# Egg tooth versus upper beak epithelium in stage 44 chicken embryos

The egg tooth is a transient cornified structure on the tip of the upper beak that birds use to crack the eggshell at hatching. It consists of a hard core, the caruncle, covered by a multilayered periderm. Here the egg tooth was cut off the beak of stage 44 embryos and compared with the epithelium of the upper beak from the same developmental stage. The comparison asks which proteins distinguish the egg tooth from ordinary beak epidermis.

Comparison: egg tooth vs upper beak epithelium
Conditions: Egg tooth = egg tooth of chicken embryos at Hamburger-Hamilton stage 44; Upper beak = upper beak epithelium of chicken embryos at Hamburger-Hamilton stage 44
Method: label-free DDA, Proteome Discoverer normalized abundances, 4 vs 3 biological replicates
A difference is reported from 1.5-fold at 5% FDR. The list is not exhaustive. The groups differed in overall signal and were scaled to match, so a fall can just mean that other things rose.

Of 1435 proteins tested, 55 were higher and 87 lower in “Egg tooth” than in “Upper beak”.

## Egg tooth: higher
Gene or accession	Name	Fold	Consistent replicates	q
XP_040509288.2	keratin, type I cytoskeletal 12-like isoform X1	540×	4/4	0.04
NP_001338370.1	epidermal differentiation protein starting with MTF motif and rich in histidine	200×	4/4	0.002
XP_040549734.1	keratin, type II cytoskeletal 4-like	170×	4/4	0.03
XP_040539868.1	mesothelin isoform X1	140×	4/4	0.03
XP_046788626.1	cornulin isoform X1	110×	4/4	0.05
BAU68253.1	type II alpha-keratin IIC	73×	4/4	0.02
XP_040520679.1	epidermal retinol dehydrogenase 2	67×	4/4	0.03
O93532	Keratin, type II cytoskeletal cochleal	56×	4/4	0.03
NP_001383421.1	N(G),N(G)-dimethylarginine dimethylaminohydrolase 1	48×	4/4	0.002
NP_001264856.1	claw keratin-like 8	48×	4/4	0.003
XP_040508580.1	V-set and immunoglobulin domain-containing protein 8 isoform X2	46×	4/4	0.02
XP_040517311.1	sciellin isoform X1	35×	4/4	0.02
XP_046788648.1	epidermal differentiation protein containing DPCC motifs isoform X1	35×	4/4	0.002
XP_015149269.1	ras GTPase-activating protein-binding protein 1 isoform X1	23×	2/2	0.02
XP_040546620.1	keratin-associated protein 9-1	15×	4/4	0.02
NP_001308483.1	dipeptidyl peptidase 1 precursor	15×	4/4	0.03
XP_046759959.1	scale keratin-like	13×	4/4	0.03
6RWC	A Chain A, chicken beta-microseminoprotein-like 3	13×	4/4	0.03
XP_003642868.2	keratin, type I cytoskeletal 19	12×	4/4	0.05
AAO85139.1	keratin	11×	4/4	0.03
XP_040547767.1	keratin, type I cytoskeletal 19	9.5×	4/4	0.03
XP_046763499.1	dynamin-1-like protein isoform X2	9×	4/4	0.003
XP_024999366.2	scale keratin-like	8.9×	4/4	0.03
NP_001305926.1	keratin-associated protein 9-1-like	7.9×	4/4	0.03
AHB17680.1	epidermal differentiation protein	7.4×	4/4	0.03
NP_001338368.2	epidermal differentiation protein containing Y motif 1	7.2×	4/4	0.04
ADF45507.1	fascin 1	6.6×	4/4	0.02
NP_001186585.2	glutathione-specific gamma-glutamylcyclotransferase 1	6.2×	4/4	0.02
XP_040549732.1	keratin, type II cytoskeletal 4-like	5.9×	4/4	0.02
XP_040544623.1	protein-glutamine gamma-glutamyltransferase E isoform X2	5.7×	4/4	0.03
XP_040546819.1	claw keratin-like	4.8×	4/4	0.03
XP_046759884.1	methanethiol oxidase isoform X1	4.6×	4/4	0.02
XP_040521140.1	lymphocyte antigen 6E	4.5×	4/4	0.01
XP_046770361.1	costars family protein ABRACL isoform X1	4.3×	4/4	0.02
XP_046759907.1	claw keratin-like isoform X1	4×	4/4	0.04
XP_015143679.2	prosaposin isoform X1	3.9×	4/4	0.02
XP_001234689.4	2-iminobutanoate/2-iminopropanoate deaminase	3.9×	4/4	0.03
CAG31288.1	hypothetical protein RCJMB04_4l9	3.7×	4/4	0.02
XP_015135978.2	ferroxidase HEPHL1 isoform X1	3.6×	4/4	0.04
XP_015142012.2	ovomucin isoform X1	3.6×	4/4	0.03
XP_024999369.2	methanethiol oxidase-like isoform X5	3.5×	4/4	0.03
XP_046786741.1	microtubule-associated protein RP/EB family member 1 isoform X1	3.4×	4/4	0.02
TXN	Thioredoxin	3.3×	4/4	0.03
CAA82846.1	ubiquitin-ribosomal protein fusion protein	3.2×	4/4	0.03
XP_046787640.1	carboxymethylenebutenolidase homolog	3.1×	4/4	0.03
CHURC1	Protein Churchill	2.9×	4/4	0.04
ATG4B	Cysteine protease ATG4B	2.8×	4/4	0.04
XP_046774661.1	eukaryotic translation initiation factor 5 isoform X1	2.6×	4/4	0.02
CAG31598.1	hypothetical protein RCJMB04_8j15	2.5×	4/4	0.03
CAG32038.1	hypothetical protein RCJMB04_16g5	2×	4/4	0.04

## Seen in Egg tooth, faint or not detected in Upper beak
Gene or accession	Description	Replicates detected
XP_040519107.1	serpin B10	4/4
TIMP3	Metalloproteinase inhibitor 3	4/4
NP_001186448.1	S-adenosylmethionine synthase	4/4
XP_015155864.3	keratin, type II cytoskeletal cochleal isoform X1	4/4
XP_040561922.1	ceruloplasmin isoform X2	4/4

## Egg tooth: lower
Gene or accession	Protein name	Fold	Consistent replicates	q
XP_046788727.1	scale keratin-like	2100×	2/2	0.003
XP_004948301.1	claw keratin-like	430×	4/4	0.02
XP_040546611.1	beta-keratin-related protein-like	180×	3/3	0.02
XP_015143930.2	annexin A8	38×	4/4	0.004
HOPX	Homeodomain-only protein	22×	3/3	0.008
YBX1	Y-box-binding protein 1	21×	2/2	0.04
XP_040516561.1	SUN domain-containing protein 2	21×	2/2	0.02
NHERF1	Na(+)/H(+) exchange regulatory cofactor NHE-RF1	18×	2/2	0.03
XP_040536910.1	C-factor	16×	4/4	0.007
XP_001235196.4	protein qua-1	14×	4/4	0.03
XP_046784627.1	spectrin alpha chain, non-erythrocytic 1 isoform X1	14×	4/4	0.01
XP_040560669.1	UMP-CMP kinase isoform X1	13×	4/4	0.02
XP_040537828.1	aminoacylase-1 isoform X2	12×	4/4	0.007
XP_046760033.1	high mobility group protein HMG-I/HMG-Y isoform X2	12×	4/4	0.01
NDE1	Nuclear distribution protein nudE homolog 1	11×	4/4	0.03
XP_015142595.2	cytosolic phospholipase A2 epsilon-like isoform X1	10×	4/4	0.01
NP_001184217.1	3-ketoacyl-CoA thiolase, peroxisomal	9.8×	4/4	0.03
XP_040524986.1	afadin isoform X1	9.4×	4/4	0.03
XP_015145903.2	flavin-containing monooxygenase 5-like	9.4×	2/2	0.03
CAG31629.1	hypothetical protein RCJMB04_8o6	9.3×	4/4	0.02
XP_046787505.1	interleukin 1 receptor antagonist isoform X2	8.8×	4/4	0.02
XP_040546613.1	keratin, type I cytoskeletal 9	8.4×	3/3	0.04
PGRMC1	Membrane-associated progesterone receptor component 1	8.3×	2/2	0.04
CAC40811.1	aldo-keto reductase	8.2×	4/4	0.02
NP_001341600.1	calponin-3	8.1×	4/4	0.05
XP_046758844.1	lysosomal protective protein isoform X1	8.1×	4/4	0.03
AAZ38461.1	soluble epoxide hydrolase	8×	4/4	0.03
XP_001234838.3	cytosolic phospholipase A2 epsilon isoform X1	7.9×	4/4	0.03
XP_040554766.1	SH3 domain-binding glutamic acid-rich-like protein isoform X1	7.8×	4/4	0.03
XP_040521141.2	lymphocyte antigen 6E	7.4×	4/4	0.007
XP_040511033.1	NTPase KAP family P-loop domain-containing protein 1	7.1×	4/4	0.02
NP_990274.1	peroxisomal multifunctional enzyme type 2	7.1×	4/4	0.02
XP_046783534.1	ran-binding protein 9 isoform X1	6.7×	2/2	0.04
CAH65310.1	hypothetical protein RCJMB04_16p8	6.6×	4/4	0.04
CAH65015.1	hypothetical protein RCJMB04_1c12	6.1×	4/4	0.02
XP_040513485.1	phytanoyl-CoA dioxygenase, peroxisomal	6×	2/2	0.05
XP_015137995.1	ras-related protein Rab-31 isoform X1	6×	4/4	0.02
XP_046781473.1	programmed cell death protein 5 isoform X1	5.6×	4/4	0.02
XP_046762966.1	carboxypeptidase A2 isoform X3	5.5×	2/2	0.04
AKR1A1	Aldo-keto reductase family 1 member A1	5.4×	4/4	0.04
XP_040547571.1	LEM domain-containing protein 2	4.9×	3/3	0.02
XP_040522737.2	beta/gamma crystallin domain-containing protein 1 isoform X1	4.8×	4/4	0.05
XP_040521775.1	endoplasmic reticulum resident protein 44	4.8×	4/4	0.02
XP_046755351.1	anamorsin isoform X1	4.8×	4/4	0.05
SCIN	Scinderin	4.4×	4/4	0.04
CAG32311.1	hypothetical protein RCJMB04_22n3	4.3×	4/4	0.02
XP_040526226.1	protein POF1B	4.3×	4/4	0.05
XP_003641499.1	protein ABHD12B isoform X1	4×	4/4	0.02
XP_046780920.1	ceramide synthase 3 isoform X1	3.9×	3/3	0.03
XP_004948290.4	scale keratin	3.8×	4/4	0.03
XP_004935475.2	striatin isoform X1	3.8×	4/4	0.02
ACO1	Cytoplasmic aconitate hydratase	3.7×	4/4	0.03
NP_001292069.1	tubulin alpha-5 chain	3.6×	4/4	0.03
XP_015150910.1	rho GDP-dissociation inhibitor 1 isoform X1	3.3×	4/4	0.01
XP_040514062.1	tetratricopeptide repeat protein 38	3.2×	4/4	0.03
ERP29	Endoplasmic reticulum resident protein 29	3.2×	4/4	0.02
CYB5A	Cytochrome b5	3.1×	4/4	0.04
XP_004937680.2	early endosome antigen 1 isoform X1	3.1×	4/4	0.04
SKIC8	Superkiller complex protein 8	2.8×	4/4	0.05
LMNB2	Lamin-B2	2.5×	4/4	0.03
XP_015155860.1	keratin, type II cytoskeletal 3-like	2.4×	4/4	0.03
XP_025001584.2	PDZ domain-containing protein GIPC1	2.4×	4/4	0.03
XP_025001578.1	methylthioribose-1-phosphate isomerase	2.3×	4/4	0.04
NP_001006303.1	6-phosphogluconate dehydrogenase, decarboxylating	2.1×	4/4	0.04

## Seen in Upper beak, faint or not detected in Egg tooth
Id	Description	Replicates detected
XP_046788738.1	claw keratin-like	3/3
3WXB	A Chain A, Uncharacterized protein	3/3
XP_025003973.1	elongation factor 1-delta isoform X8	3/3
XP_004948660.2	keratin, type I cytoskeletal 19 isoform X2	3/3
XP_046788674.1	loricrin-like isoform X2	3/3
XP_015128648.3	peroxisomal biogenesis factor 19	3/3
XP_046759955.1	claw keratin-like	3/3
XP_040545175.2	arylacetamide deacetylase-like 4	3/3
XP_046769473.1	spectrin beta chain, non-erythrocytic 1 isoform X1	3/3
XP_046760023.1	loricrin-like isoform X1	3/3
NP_001265013.1	pyridoxal kinase isoform 1	3/3
NP_990486.3	fatty acid synthase	3/3
XP_046758568.1	apoptosis-inducing factor 3-like isoform X1	3/3
P08286	Histone H1.10	3/3
AAS77859.1	THRSP-like protein	3/3
NP_001006189.2	26S proteasome non-ATPase regulatory subunit 9 isoform 1	3/3
NP_001305938.2	loricrin-like	3/3
XP_046792284.1	carbonic anhydrase 9	3/3
XP_040525388.1	fatty-acid amide hydrolase 2	3/3
P53478	Actin, cytoplasmic type 5	3/3
XP_040556167.1	E3 ubiquitin-protein ligase LNX isoform X1	3/3
AFV40525.1	carboxylesterase, partial	3/3
H2B-VII	Histone H2B 7	3/3

The egg tooth is enriched in EDMTFH and EDDM, which also mark the embryonic subperiderm and feathers, and in cornulin, sciellin and epidermal retinol dehydrogenase 2 (SDR16C6). The beak side instead retains far more of several scale and claw keratin-like beta-proteins, and loricrin-like proteins were detected only there. Both tissues were separated by hand, so some cross-contamination between them is likely, and the hard egg tooth yields fewer detectable proteins than the beak.